Homo sapiens ENTREP3 Protein ENTREP3

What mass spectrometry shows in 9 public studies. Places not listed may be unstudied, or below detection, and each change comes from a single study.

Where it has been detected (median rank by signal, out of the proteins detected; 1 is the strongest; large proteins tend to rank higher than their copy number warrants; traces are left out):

• HCT116 cells; #7300 of 11000 (1 study)
• MDA-MB-468 cells; #7500 of 11000 (1 study)
• LS180 cells; #7500 of 11000 (1 study)

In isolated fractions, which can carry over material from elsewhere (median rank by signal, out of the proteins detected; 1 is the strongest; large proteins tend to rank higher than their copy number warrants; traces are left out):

• NBL-S cells, plasma membrane; #1100 of 4800 (1 study)

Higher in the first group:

• human Ff-I01 iPSCs differentiated into hepatocyte-like cells in 2D culture | day 9 of differentiation vs day 0 iPSCs | 2.6-fold (n=3)
• human Ff-I01 iPSCs differentiated into hepatocyte-like cells in 2D culture | day 11 of differentiation vs day 0 iPSCs | 3.4-fold (n=3)
• human Ff-I01 iPSCs differentiated into hepatocyte-like cells in 2D culture | day 13 of differentiation vs day 0 iPSCs | 6.3-fold (n=3)
• human Ff-I01 iPSCs differentiated into hepatocyte-like cells in 2D culture | day 21 of differentiation vs day 0 iPSCs | 5.8-fold (n=3)
• human NCI-H929 multiple myeloma cells | KANSL2 overexpression vs empty-vector control | 1.4-fold (n=4)

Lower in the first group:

• human HEK293 wild-type cells | hypoxia (1% O2, 1 week) vs normoxia (21% O2) | quantified only in Normoxia (n=3)
• human ReNcell neural stem cells differentiated into neurons | day 8 vs day 0 of neuronal induction, 2D culture | 1.5-fold (n=2)
• human ReNcell neural stem cells differentiated into neurons | day 18 vs day 0 of neuronal induction, 2D culture | 1.7-fold (n=2)
• in vitro differentiated human SGBS adipocytes | rosiglitazone vs DMSO (8 days) | 2.9-fold (n=3)
• in vitro differentiated human SGBS adipocytes | 10 µM TBBPA vs DMSO (8 days) | 2.7-fold (n=4)
• in vitro differentiated human SGBS adipocytes | 10 µM TBBPS vs DMSO (8 days) | 2-fold (n=4)
• in vitro differentiated human SGBS adipocytes | 10 µM TCBPA vs DMSO (8 days) | 2.6-fold (n=4)

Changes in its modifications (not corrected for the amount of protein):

• S358 phosphorylation (P81408): differentiated human SGBS adipocytes at day 12 | 2 µM rosiglitazone vs solvent control | quantified only in rosiglitazone (n=4)
• S389 phosphorylation (P81408): human cardiac myocytes (HCM) in culture | 10% serum (10 min) vs untreated | 2.1-fold lower (n=4)
• S493 phosphorylation (P81408): differentiated human SGBS adipocytes at day 12 | 2 µM rosiglitazone vs solvent control | quantified only in rosiglitazone (n=4)